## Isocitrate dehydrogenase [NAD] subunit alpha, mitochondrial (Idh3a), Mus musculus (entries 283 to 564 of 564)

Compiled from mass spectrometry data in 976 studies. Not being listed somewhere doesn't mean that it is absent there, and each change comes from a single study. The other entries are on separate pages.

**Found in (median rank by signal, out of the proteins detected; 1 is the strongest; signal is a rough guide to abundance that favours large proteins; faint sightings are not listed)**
* cultured microglia  #850 of 7000 (1 study)
* natural killer cells  #700 of 4600 (1 study)
* MEF cells  #730 of 5100 (1 study)
* preCFU-E bone marrow progenitors  #680 of 4400 (1 study)
* skin fibroblasts  #750 of 5400 (1 study)
* KPK cells  #620 of 3700 (1 study)
* bone marrow monocytes  #660 of 4100 (1 study)
* carotid artery  #180 of 300 (1 study)
* alveolar macrophages  #660 of 4000 (1 study)
* MPC3 cells  #530 of 2500 (1 study)
* colon tuft cells  #300 of 830 (1 study)
* T-cell blasts  #680 of 4100 (1 study)
* calvarial osteoblasts  #750 of 4800 (1 study)
* pericytes  #760 of 5000 (1 study)
* ileum  #430 of 1600 (3 studies, 280 to 450)
* γδT17 cells  #850 of 6100 (1 study)
* lacrimal gland  #420 of 1500 (1 study)
* activated CD4+ T cells  #740 of 4600 (2 studies, 600 to 890)
* mast cells  #890 of 6600 (1 study)
* gonadal white adipose tissue  #360 of 1000 (1 study)
* forepaw  #660 of 3500 (1 study)
* ML-1 cells  #940 of 7000 (1 study)
* aortic arch  #460 of 1700 (3 studies, 160 to 630)
* liver  #750 of 4400 (98 studies, middle half 600 to 880)
* heart endothelial cells  #320 of 820 (1 study)
* reticulocytes  #510 of 2000 (1 study)
* splenic CD4+ T cells  #470 of 1700 (1 study)
* skin  #590 of 2600 (4 studies, 420 to 1100)
* LLC cells  #850 of 5500 (1 study)
* dorsal root ganglion macrophages  #510 of 1900 (1 study)
* LSK hematopoietic stem and progenitor cells  #460 of 1500 (1 study)
* Hoxb8-derived macrophages  #780 of 4300 (1 study)
* intestinal crypts  #730 of 3800 (2 studies, 390 to 1100)
* skeletal muscle endothelial cells  #340 of 810 (1 study)
* intestinal smooth muscle  #370 of 960 (1 study)
* prostate  #670 of 3100 (2 studies, 540 to 800)
* head  #930 of 5800 (1 study)
* C2C12 myoblasts  #520 of 1700 (1 study)
* ear dermis  #560 of 2000 (1 study)
* Renca cells  #390 of 920 (1 study)
* 3T3-L1 adipocytes  #700 of 3000 (1 study)
* spermatogonia  #1000 of 5900 (2 studies, 820 to 1200)
* preMegE bone marrow progenitors  #870 of 4200 (1 study)
* monocytic MDSCs  #580 of 1900 (1 study)
* spinal cord macrophages  #1200 of 8400 (1 study)
* tenocytes  #1100 of 6200 (1 study)
* RIL-175 cells  #610 of 1900 (1 study)
* pulmonary artery smooth muscle cells  #670 of 2200 (1 study)
* bone marrow neutrophils  #870 of 3700 (4 studies, 500 to 1300)
* neural progenitor cells  #690 of 2400 (3 studies, 550 to 1600)
* retinal progenitor cells  #1000 of 4700 (1 study)
* lung neutrophils  #960 of 4000 (2 studies, 410 to 1500)
* trachea  #540 of 1300 (1 study)
* Pfa1 embryonic fibroblasts  #670 of 1900 (1 study)
* lens  #850 of 3100 (2 studies, 820 to 880)
* lung tumor-derived cells  #660 of 1800 (1 study)
* back skin dermis  #680 of 1900 (1 study)
* cortical projection neurons  #610 of 1400 (1 study)
* kidney abscess (Mus musculus with Staphylococcus aureus)  #740 of 2100 (1 study)
* hippocampal graft (Homo sapiens with Mus musculus)  #1400 of 7600 (1 study)
* lung endothelial cells  #500 of 900 (1 study)
* tail tendon  #810 of 2300 (1 study)
* intestinal villus  #540 of 1000 (1 study)
* cerebrospinal fluid  #620 of 1300 (2 studies, 220 to 1000)
* liver endothelial cells  #1100 of 4100 (1 study)
* bone marrow-derived macrophages (Mus musculus with Mycobacterium avium)  #830 of 2100 (1 study)
* cecal submucosal edema  #860 of 2100 (1 study)
* embryo head  #1700 of 7400 (1 study)
* neocortex  #1400 of 5100 (1 study)
* intestinal crypt (Paneth cell-enriched)  #640 of 1000 (1 study)
* pancreatic cancer organoids  #1500 of 5100 (1 study)
* synovial fluid cells  #1200 of 3100 (1 study)
* mammary tumor cells  #1300 of 2800 (2 studies, 1000 to 1700)
* cecal contents (microbial community with Mus musculus)  #1100 of 1800 (1 study)
* blood myeloid cells  #2100 of 6000 (1 study)
* nucleus pulposus  #2300 of 4300 (1 study)
* saliva  #1900 of 2700 (1 study)
* mammary xenograft tumor (Homo sapiens with Mus musculus)  #5200 of 8100 (1 study)

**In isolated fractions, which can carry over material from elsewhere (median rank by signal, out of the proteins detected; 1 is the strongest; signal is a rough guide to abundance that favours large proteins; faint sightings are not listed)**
* brown adipocytes, mitochondria  #7 of 3200 (1 study)
* mesothelial cells, membranes  #18 of 6000 (1 study)
* brain, mitochondria  #12 of 2400 (3 studies, 9 to 52)
* brown adipose tissue, mitochondria  #15 of 1100 (7 studies, 9 to 33)
* prefrontal cortex, synaptic membranes  #38 of 3100 (1 study)
* kidney, nuclear extract  #63 of 7200 (1 study)
* bone marrow, membranes  #69 of 8500 (1 study)
* small intestinal epithelial cells, membranes  #64 of 6400 (1 study)
* cortical neuron soma, soma  #62 of 5800 (1 study)
* hippocampus, P2 membrane fraction  #46 of 2900 (1 study)
* cerebral cortex, synaptosomes  #77 of 6400 (2 studies, 69 to 85)
* gastrocnemius muscle, soluble fraction  #64 of 4300 (1 study)
* hippocampus, synaptic membranes  #57 of 2900 (1 study)
* brain, synaptic vesicles  #65 of 3100 (1 study)
* synaptosomes  #58 of 2300 (2 studies, 55 to 61)
* striatum, crude synaptosomes  #40 of 830 (1 study)
* skeletal muscle, soluble fraction  #79 of 3100 (1 study)
* cerebral cortex, synaptoneurosomes  #110 of 5500 (2 studies, 55 to 160)
* hippocampus, FACS-sorted mossy fiber synaptosomes  #72 of 2400 (1 study)
* cerebellum, synaptic membranes  #81 of 3000 (1 study)
* hippocampus, synaptosomes  #92 of 3900 (6 studies, 37 to 94)
* cortical neuron neurites, neurites  #100 of 4500 (1 study)
* inferior colliculus, synaptosome-enriched P2 fraction  #100 of 4700 (1 study)
* retina photoreceptor segments, photoreceptor segments  #84 of 3000 (1 study)
* triceps brachii muscle, soluble fraction  #43 of 720 (1 study)
* hepatic stellate cells, membranes  #100 of 3900 (1 study)
* brain, synaptoneurosomes  #110 of 4300 (1 study)
* heart, mitochondria  #51 of 890 (15 studies, middle half 40 to 64)
* striatum, synaptic mitochondria  #55 of 1000 (1 study)
* striatum synaptosomes, synaptosomes  #87 of 2500 (1 study)
* skeletal muscle, mitochondria  #33 of 340 (3 studies, 6 to 36)
* brain, mitochondrial-derived vesicles  #33 of 330 (1 study)
* heart, membranes  #120 of 3800 (2 studies, 91 to 140)
* kidney tubular epithelial cells, mitochondria  #70 of 1400 (1 study)
* kidney, mitochondria  #67 of 1100 (2 studies, 42 to 92)
* skeletal muscle, cytosol  #77 of 1500 (1 study)
* cerebellar neurons, axons  #70 of 1100 (1 study)
* brain and spinal cord, myelin  #150 of 4400 (1 study)
* lung, nuclear extract  #190 of 7400 (1 study)
* cerebral cortex, cytosol  #210 of 8200 (1 study)
* brain, synaptosomes  #100 of 1800 (1 study)
* hippocampus, cytosol  #210 of 7800 (1 study)
* brain, membranes  #150 of 3700 (4 studies, 36 to 230)
* hippocampus, soluble fraction  #94 of 1500 (1 study)
* striatum, synaptosomes  #160 of 4300 (2 studies)
* striatum, synaptic membranes  #140 of 2700 (2 studies, 120 to 150)
* embryonic fibroblasts, membranes  #170 of 3700 (1 study)
* skeletal muscle, myofibrillar fraction  #93 of 1100 (1 study)
* heart left ventricle, soluble fraction  #180 of 3800 (1 study)
* retina, membranes  #150 of 2600 (2 studies, 140 to 170)
* cerebral cortex, synaptic membranes  #100 of 1100 (1 study)
* C2C12 cells, cytoplasm  #290 of 6900 (1 study)
* triceps brachii muscle, myofibrillar fraction  #75 of 460 (1 study)
* hippocampus, autophagic vesicles  #160 of 1800 (1 study)
* RAW264.7 cells, extracellular vesicles  #120 of 930 (1 study)
* brain, nucleus  #220 of 3100 (1 study)
* skeletal muscle, insoluble fraction  #160 of 1800 (1 study)
* hippocampus, plaque penumbra 2  #82 of 440 (1 study)
* cortical neurons, axons  #130 of 1100 (1 study)
* heart, decellularized extracellular matrix  #210 of 2600 (1 study)
* forebrain, integral membranes  #190 of 1900 (1 study)
* liver, nuclear extract  #360 of 6500 (1 study)
* skeletal muscle, integral membranes  #150 of 1100 (1 study)
* hippocampus, plaque penumbra 1  #90 of 360 (1 study)
* GT1-7 cells, mitochondria  #310 of 3400 (1 study)
* brain microvessels, microvascular fragments  #510 of 9100 (1 study)
* retina outer nuclear layer, outer nuclear layer  #300 of 3200 (1 study)
* spinal cord, insoluble fraction  #340 of 3800 (1 study)
* brain, amyloid plaques  #140 of 610 (1 study)
* gonadal white adipocytes, culture medium  #460 of 6900 (1 study)
* stem cells, chromatin  #370 of 4300 (1 study)
* frontal cortex, synaptosomes  #310 of 3000 (1 study)
* kidney, extracted fraction  #280 of 2300 (1 study)
* primary myoblasts, cytoplasm  #360 of 3800 (1 study)
* cerebral cortex, synaptic fraction  #250 of 1700 (1 study)
* liver, mitochondria  #270 of 1800 (8 studies, middle half 220 to 390)
* dental epithelium, cytoplasm  #190 of 790 (1 study)
* striatum, extracellular vesicles  #190 of 790 (1 study)
* GT1-7 cells, light organelle pellet  #410 of 3500 (1 study)
* splenic dendritic cells, intracellular compartment  #270 of 1500 (1 study)
* M1 myeloid leukemia cells, cell surface  #230 of 990 (1 study)
* dental epithelium, nucleus  #330 of 2000 (1 study)
* brain, extracellular vesicles  #320 of 1600 (2 studies)
* embryonic stem cells, cytosol  #450 of 3300 (1 study)
* liver, cytoplasm  #660 of 6600 (1 study)
* heart, integral membranes  #280 of 1100 (1 study)
* sciatic nerve, myelin  #280 of 1000 (1 study)
* Neuro-2a cells, soluble fraction  #320 of 1300 (1 study)
* brain, myelin  #300 of 1000 (3 studies, 190 to 330)
* lung, insoluble fraction  #410 of 2000 (1 study)
* Engelbreth-Holm-Swarm sarcoma, extracellular matrix  #380 of 1600 (1 study)
* lung, soluble fraction  #420 of 1900 (1 study)
* primary hepatocytes, insoluble fraction  #460 of 2200 (1 study)
* cortical neurons, membranes  #460 of 1900 (1 study)
* pancreas, soluble fraction  #660 of 4000 (1 study)
* small intestinal epithelial cells, cytosol  #750 of 4900 (1 study)
* liver, extracellular matrix  #610 of 2800 (1 study)
* urinary bladder, integral membranes  #530 of 1800 (1 study)
* E0771 LM2 cells, plasma membrane  #780 of 3300 (1 study)
* embryonic stem cells, nucleus  #1000 of 5400 (2 studies, 520 to 1500)
* embryonic stem cells, nuclear extract  #730 of 2700 (1 study)
* liver, membranes  #830 of 3500 (1 study)
* embryonic stem cells, mitotic chromosomes  #800 of 3100 (1 study)
* intestinal organoids, mitochondria  #770 of 2700 (1 study)
* iKras PDAC cells, OOPS organic phase  #770 of 2600 (1 study)
* astrocytes, culture medium  #930 of 3400 (1 study)
* cancer-associated fibroblasts, culture medium  #970 of 3400 (1 study)
* MH-S cells, extracellular vesicles  #1200 of 4300 (1 study)
* bone marrow, cytoplasm  #1900 of 8000 (1 study)

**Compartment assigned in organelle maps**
* mitochondrion  cortical neurons, kidney, liver, tibialis anterior muscle, E14TG2a cells, RAW264.7 cells

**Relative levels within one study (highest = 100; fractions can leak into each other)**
* brown adipose tissue mitochondria 100, heart mitochondria 63, kidney mitochondria 19, liver mitochondria 7
* right ventricle 100, left ventricle 87, right atrium 45, left atrium 44
* heart 100, skeletal muscle 65, telencephalon 63, cerebellum 58, down to liver 32
* brain 100, kidney 72, liver 31
* kidney 100, lung 30, thymus 7, spleen 6
* skeletal muscle 100, muscle-tendon junction 71, tendon 26
* BV-2 cells 100, microglia 59, cultured microglia 45
* brain 100, kidney 70, liver 27
* heart 100, skeletal muscle 50, brain 34, subcutaneous white adipose tissue 18, down to lung 2
* dorsal spinal cord 100, dorsal root ganglion 28, sciatic nerve 28, paw skin 11
* cone photoreceptors 100, retina 67, rod photoreceptors 27
* fractions of 4T1 cells: blebbisomes 100, 2800 g pellet 33, motile vesicles 19, large extracellular vesicles 10, down to small extracellular vesicles 1

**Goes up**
* trametinib plus nintedanib (7 days) vs untreated [secreted proteins in concentrated culture supernatant of mouse 9091 pancreatic cancer cells]: 3.9-fold (n=3)
* obese vs lean mice, ultracentrifugation-isolated AdEVs [adipocyte-derived extracellular vesicles from epididymal white adipose tissue of male C57BL/6J mice, isolated by ultracentrifugation]: 2.1-fold (n=4)
* 4 weeks vs 1 week of age [brain of C57BL/6J mice]: 3.7-fold (n=9)
* 12 weeks high-fat diet vs chow diet, in wild type [brown adipose tissue of mice]: 1.6-fold (n=4)
* CD3/CD28 activation for 48 h vs non-stimulated, empty vector [primary CD4+ T cells from mice transduced with an empty vector]: 1.7-fold (n=4)
* CYLD-deficient vs wild-type, day 3 of reprogramming [mouse embryonic fibroblasts and early iPSC colonies during reprogramming with Yamanaka factors]: 1.6-fold (n=3)
* CYLD-deficient vs wild-type, day 4 of reprogramming [mouse embryonic fibroblasts and early iPSC colonies during reprogramming with Yamanaka factors]: 1.6-fold (n=3)
* Ssbp1 knockout vs control [ultrapure mitochondria isolated from hearts of 17-week-old mice]: 1.4-fold (n=5)
* hypoxia (10% O2) 48 h vs normoxia [mouse HL-1 cardiomyocyte cells]: 1.6-fold (n=3)
* 4 weeks vs 1 week of age [kidney of C57BL/6J mice]: 3.2-fold (n=10)
* MYC-driven hepatocellular carcinoma (MYC on) vs normal liver (MYC off) [liver of LAP-tTA/tetO-MYC mice]: 3.7-fold (n=9)
* 4 weeks vs 1 week of age [liver of C57BL/6J mice]: 1.5-fold (n=10)
* liver-specific Lonp1 knockout vs wild type [liver of mice]: 2.1-fold (n=3)
* cold (5 °C) vs thermoneutral (30 °C), 3 weeks [liver of male C57BL/6J mice]: 1.8-fold (n=8)
* Ndufs4 knockout vs non-targeting control [allograft tumors of mouse melanoma cells grown in C57BL/6 mice]: 1.5-fold (n=4)
* postnatal day 15 vs day 10 [oocytes isolated from mouse ovaries]: 1.6-fold (n=6)
* overfeeding-induced obesity vs ad libitum obesity [conditioned medium from ex vivo cultured perigonadal adipose tissue of adult male C57BL/6J mice]: 2.2-fold (n=5)
* zygotene vs leptotene spermatocytes [sorted male germ cells from mouse testis]: 1.7-fold (n=3)
* cold (5 °C) vs thermoneutral (30 °C), 3 weeks [subcutaneous white adipose tissue of male C57BL/6J mice]: 6.2-fold (n=5)
* smooth muscle-specific LRP1 knockout vs wild type [superior mesenteric artery of 14-week-old mice]: 1.6-fold (n=4)
* 5% protein vs 20% protein diet, both high-carbohydrate, wild type [white adipose tissue of mice]: 3-fold (n=4)

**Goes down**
* Lactobacillus reuteri lysate vs untreated, day 8 of differentiation [3T3-L1 adipocytes differentiated in culture]: 2.1-fold (n=4)
* Compound 27 Elovl1 inhibitor (5 days) vs vehicle [cytoplasmic fraction of bone marrow cells from INR leukemic mice co-cultured with bone marrow endothelial cells]: 2-fold (n=3)
* Compound 27 Elovl1 inhibitor (7 days) vs vehicle [membrane fraction of bone marrow cells from INR leukemic mice co-cultured with bone marrow endothelial cells]: 1.8-fold (n=3)
* neonatal vs normal-hearing adult [cochleae of male BALB/c mice vs cochleae of adult male BALB/c mice]: 2.2-fold (n=3)
* DSS colitis day 10 vs healthy [decellularized extracellular matrix of colon from mice]: 1.9-fold (n=5)
* wild-type C. rodentium-attached cells (6 dpi) vs uninfected [EpCAM+ colonic epithelial cells sorted from distal colon of C57BL/6 mice]: 1.7-fold (n=3)
* CRM12 C. rodentium-attached cells (6 dpi) vs uninfected [EpCAM+ colonic epithelial cells sorted from distal colon of C57BL/6 mice]: 1.4-fold (n=3)
* Usp30 knockout vs wild type, IL-2 maintained [in vitro activated cytotoxic T lymphocytes from mouse, maintained in IL-2]: 4.1-fold (n=4)
* Usp30 knockout vs wild type, both restimulated with anti-CD3 for 4.5 h [in vitro activated cytotoxic T lymphocytes from mouse, maintained in IL-2]: 2.9-fold (n=4)
* Usp30 knockout vs wild type, both restimulated with anti-CD3 for 4.5 h plus cycloheximide [in vitro activated cytotoxic T lymphocytes from mouse, maintained in IL-2]: 3.7-fold (n=4)
* 4 weeks high-fat diet then 4 weeks chow vs 8 weeks regular chow [epididymal visceral white adipose tissue of mice]: 2.5-fold (n=5)
* 120 h vs 0 h [mouse embryonic stem cell-derived gastruloids]: 1.7-fold (n=3)
* Bud23 knockout (Mck-Cre) vs Cre-negative littermate control [hearts of 26-day-old Bud23 fl/fl mice]: 1.5-fold (n=3)
* Pam3CSK4 priming then transfected lipid IVa vs untreated [immortalized bone-marrow-derived macrophages from mice]: 2.1-fold (n=3)
* wild-type Citrobacter rodentium infection vs uninfected [intestinal epithelial cells isolated from the colon of mice]: 1.5-fold (n=2)
* unilateral ureteral obstruction vs sham operation [kidney of adult mice]: 2.9-fold (n=5)
* 4F mini-oocytes (day 21) vs in vivo fully grown oocytes [oocyte-like cells (mini-oocytes) induced in culture from mouse embryonic stem cells vs fully grown oocytes collected from ovaries of mice]: 2.7-fold (n=3)
* 8F mini-oocytes (day 21) vs in vivo fully grown oocytes [oocyte-like cells (mini-oocytes) induced in culture from mouse embryonic stem cells vs fully grown oocytes collected from ovaries of mice]: 1.8-fold (n=3)
* Pkp2 conditional knockout vs control [right ventricle of mice]: 1.6-fold (n=5)

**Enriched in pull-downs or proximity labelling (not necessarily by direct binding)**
* Twinkle-APEX2 vs empty vector [APEX2 proximity-labelling streptavidin pull-downs from mouse C2C12 myoblasts]: 13-fold (n=3)
* Twinkle-K320E-APEX2 vs empty vector [APEX2 proximity-labelling streptavidin pull-downs from mouse C2C12 myoblasts]: 36-fold (n=3)
* 10 µM sterculic acid vs vehicle, no LPS [streptavidin pull-downs of biotin-tetrazine clicked proteins from mouse DC2.4 dendritic cells]: 2.9-fold (n=3)
* 10 µM sterculic acid vs vehicle, both after 100 ng/mL LPS for 24 h [streptavidin pull-downs of biotin-tetrazine clicked proteins from mouse DC2.4 dendritic cells]: 3.2-fold (n=3)
* photocatalyst CAT-S labeling vs no-catalyst control [streptavidin pull-downs of mitochondrial proximity-labeled proteins from dissociated kidney cells of healthy C57BL/6 mice]: 5.5-fold (n=3)
* SSBP1 antibody vs PABPC1 antibody [antibody-guided proximity-labeling pull-downs from mouse RAW264.7 macrophage cells]: 3.6-fold (n=3)
* TurboID-TTP pull-down vs TurboID alone, both after LPS for 4 h [streptavidin pull-downs of biotinylated proteins from mouse RAW264.7 macrophage cells expressing TurboID]: 2-fold (n=3)
* TurboID-TTP pull-down vs TurboID alone, both after epoxomicin for 4 h [streptavidin pull-downs of biotinylated proteins from mouse RAW264.7 macrophage cells expressing TurboID]: 3.4-fold (n=3)

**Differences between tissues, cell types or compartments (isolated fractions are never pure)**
* big EVs vs small EVs [Mus musculus 4T1 cells]: quantified only in big EVs (n=3)
* MoVes vs small EVs [extracellular vesicles from mouse 4T1 breast cancer cells]: 37-fold higher (n=3)
* MoVes vs large EVs [extracellular vesicles from mouse 4T1 breast cancer cells]: 1.7-fold higher (n=3)
* pericentric heterochromatin vs whole nuclei, brain [Mus musculus brain]: 120-fold lower (n=3)
* brain capillary fraction vs whole brain lysate [Mus musculus]: 1.8-fold lower (n=4)
* isolated brain endothelial cells vs full brain tissue [Mus musculus]: 2-fold lower (n=4)
* FnBPA5-positive vs FnBPA5-negative regions [Salmonella-infected cecal mucosa of adult C57BL/6 mice, laser-capture microdissected, day 3 after infection]: 5.8-fold lower (n=4)
* GFP-positive interneurons vs GFP-negative cells, both sham [Mus musculus]: 1.6-fold lower (n=6)
* dorsal spinal cord vs dorsal root ganglia [Mus musculus]: 3.5-fold higher (n=6)
* heart vs skeletal muscle mitochondria, fed [Mus musculus mitochondria]: 2-fold lower (n=5)
* heart vs skeletal muscle [Mus musculus]: 1.4-fold higher (n=4)
* crypt region (Paneth cell-enriched) vs smooth muscle [laser-capture microdissected regions of mouse small intestine]: 1.9-fold lower (n=3)
* kidney vs liver [Mus musculus mitochondria]: 2.3-fold higher (n=5)
* kidney vs brain [Mus musculus]: 1.4-fold lower (n=2)
* kidney vs liver, ZT4 [Mus musculus nuclear extract]: 4.5-fold higher (n=3)
* kidney vs liver, ZT7 [Mus musculus nuclear extract]: 6.4-fold higher (n=3)
* kidney vs liver, ZT10 [Mus musculus nuclear extract]: 2.8-fold higher (n=3)
* abscess vs cortex, 4 days post infection [Mus musculus]: 3.4-fold lower (n=3)
* left atrium vs left ventricle [heart tissue of mice]: 1.9-fold lower (n=3)
* liver vs heart [Mus musculus mitochondria]: 8.9-fold lower (n=5)
* lobule layer 8 vs lobule layer 1 [hepatocytes sorted by CD73 and E-cadherin from mouse liver]: 1.9-fold lower (n=5)
* liver vs brain [Mus musculus]: 3.2-fold lower (n=2)
* pericentric heterochromatin vs whole nuclei, liver [Mus musculus liver]: quantified only in liver nuclei (n=3)
* liver vs brain [Mus musculus]: 3.7-fold lower (n=2)
* lung vs kidney [Mus musculus]: 3.8-fold lower (n=3)
* lung vs liver, ZT7 [Mus musculus nuclear extract]: 2.4-fold higher (n=3)
* outer nuclear layer vs photoreceptor segments, in control mice [Mus musculus]: 4.6-fold lower (n=6)
* right atrium vs right ventricle [heart tissue of mice]: 2.1-fold lower (n=3)
* epithelial cell-enriched fraction vs whole jejunum tissue [Mus musculus]: 1.6-fold higher (n=9)
* TIS vs parental cell lysate [Mus musculus T-cell blasts]: 28-fold lower (n=3)
* TIS vs parental cell lysate [Mus musculus T-cell blasts]: 11-fold lower (n=3)
* exosomes vs parental cell lysate [Mus musculus T-cell blasts]: 58-fold lower (n=3)
* tendon vs central muscle [soleus muscle of mice, dissected into parts]: 4-fold lower (n=4)
* tendon vs muscle-tendon junction [soleus muscle of mice, dissected into parts]: 2.5-fold lower (n=4)